CAB39 Uncharacterized protein in Gallus gallus

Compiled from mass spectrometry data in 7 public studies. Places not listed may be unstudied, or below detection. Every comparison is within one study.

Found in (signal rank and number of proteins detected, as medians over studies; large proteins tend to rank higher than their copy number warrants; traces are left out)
* chondrogenic micromass culture; no. 1200 of 5900 (1 study)
* brain; no. 1500 of 6300 (1 study)
* breast muscle; no. 700 of 1300 (1 study)
* midbrain; no. 1500 of 5800 (1 study)
* DT40 cells; no. 1500 of 5100 (2 studies, 1200 to 1800)
* liver; no. 1900 of 5300 (1 study)

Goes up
* chondrogenic micromass cultures from chicken embryonic limb bud chondroprogenitor cells | day 15 vs day 1 of chondrogenic culture | 1.8x (n=3)
* chondrogenic micromass cultures from chicken embryonic limb bud chondroprogenitor cells | day 6 vs day 1 of chondrogenic culture | 1.7x (n=3)